FMR1 autosomal homolog 2 (FXR2), Equus caballus

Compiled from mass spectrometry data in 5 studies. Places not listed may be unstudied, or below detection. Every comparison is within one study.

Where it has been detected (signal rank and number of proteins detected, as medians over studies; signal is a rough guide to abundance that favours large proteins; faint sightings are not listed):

- left ventricle — rank 1100 of 4500 (1 study)
- right ventricle — rank 1100 of 4600 (1 study)
- right atrium — rank 1200 of 4800 (1 study)
- left atrium — rank 1200 of 3100 (3 studies, 1200 to 2000)
- superficial digital flexor tendon — rank 2000 of 4600 (1 study)
- common digital extensor tendon — rank 2000 of 3800 (1 study)
- deep digital flexor tendon — rank 2100 of 3900 (1 study)
- myofibroblasts — rank 2100 of 3200 (1 study)